Title: FA 24:6

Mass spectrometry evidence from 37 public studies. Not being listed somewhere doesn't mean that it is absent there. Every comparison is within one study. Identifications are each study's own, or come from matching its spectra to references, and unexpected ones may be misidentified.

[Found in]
blood plasma (Homo sapiens) [5 studies]
blood serum (Mus musculus) [5 studies]
liver (Mus musculus) [4 studies]
blood plasma (Mus musculus) [4 studies]
feces (Mus musculus) [3 studies]
cerebral cortex (Mus musculus) [3 studies]
blood serum (Homo sapiens) [2 studies]
skeletal muscle (Mus musculus) [2 studies]
basal ganglia (Mus musculus) [2 studies]
cerebellum (Mus musculus) [2 studies]
hippocampus (Mus musculus) [2 studies]
hypothalamus (Mus musculus) [2 studies]
medulla (Mus musculus) [2 studies]
midbrain (Mus musculus) [2 studies]
olfactory bulb (Mus musculus) [2 studies]
pons (Mus musculus) [2 studies]
thalamus (Mus musculus) [2 studies]
colon contents (Mus musculus) [2 studies]
right ventricle (Rattus norvegicus) [2 studies]
MDCK cells (Canis lupus familiaris) [1 study]
HEK293 cells (Homo sapiens) [1 study]
hepatocytes (Homo sapiens) [1 study]
fallopian tube epithelial cells (Homo sapiens) [1 study]
ovarian cancer cells (Homo sapiens) [1 study]
feces (Homo sapiens) [1 study]
liver (Macaca fascicularis) [1 study]
blood serum (Macaca fascicularis) [1 study]
hepatic portal vein serum (Macaca fascicularis) [1 study]
adrenal gland (Mus musculus) [1 study]
brain (Mus musculus) [1 study]
brown adipose tissue (Mus musculus) [1 study]
ear skin (Mus musculus) [1 study]
eye (Mus musculus) [1 study]
kidney (Mus musculus) [1 study]
small intestine (Mus musculus) [1 study]
white adipose tissue (Mus musculus) [1 study]
epididymal adipose tissue (Mus musculus) [1 study]
blood plasma (Mus musculus with Plasmodium chabaudi) [1 study]
cecum (Mus musculus with Escherichia coli) [1 study]
cecum (Mus musculus) [1 study]
cultured kidney cells (Mus musculus) [1 study]
heart (Mus musculus) [1 study]
colon mucosa (Mus musculus) [1 study]
proximal small intestine contents (Mus musculus) [1 study]
mid small intestine contents (Mus musculus) [1 study]
distal small intestine contents (Mus musculus) [1 study]
cecal contents (Mus musculus) [1 study]
extensor digitorum longus muscle (Mus musculus) [1 study]
soleus muscle (Mus musculus) [1 study]
blood plasma (Rattus norvegicus) [1 study]
optic tectum (Xenopus laevis) [1 study]

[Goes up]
blood plasma of adult C57BL/6 mice fed a fatty acid deficient (non-fat) diet for 4 weeks; phenylhydrazine vs mock, both on fatty acid deficient diet for 4 weeks: 1.7x (n=8)
serum of male student race walkers; immediately after race walking vs before exercise: 2.1x (n=19)
serum of adult male CD2F1 mice bearing C26 colon carcinoma tumors; ad libitum vs isocaloric feeding, both non-cachectic C26: 3x (n=10)
cultured primary human hepatocytes; fatty acid-enriched medium vs untreated: 4.6x (n=4)
right ventricular free wall of adult male rats; SC144 vs vehicle, both in monocrotaline rats: 2.2x (n=10)

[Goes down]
serum of female C57BL/6J mice bearing subcutaneous tumors; low-fiber purified diet vs chow, both with anti-PD-1: 3.5x (n=8)
brown adipose tissue of 8-10 week old male C57BL/6J mice; Fads2 knockout vs wild type: 4.1x (n=3)
feces of female C57BL/6J mice bearing subcutaneous tumors; high-cellulose purified diet with 8% inulin vs low-fiber purified diet, both with anti-PD-1: 2.4x (n=6)
kidney of 8-10 week old male C57BL/6J mice; Fads2 knockout vs wild type: 3.2x (n=3)
liver of 8-10 week old male C57BL/6J mice; Fads2 knockout vs wild type: 3.2x (n=3)
liver of pregnant mice at gestational day 17; LPS (24 h) vs vehicle: 1.7x (n=6)
right ventricular free wall of adult male rats; monocrotaline with vehicle vs control: 2.3x (n=10)
skeletal muscle of 8-10 week old male C57BL/6J mice; Fads2 knockout vs wild type: 2.7x (n=3)
white adipose tissue of 8-10 week old male C57BL/6J mice; Fads2 knockout vs wild type: 3.4x (n=3)

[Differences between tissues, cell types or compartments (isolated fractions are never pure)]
Mus musculus; cerebellum vs cerebral cortex, both 16 weeks old: 1.7x higher (n=16)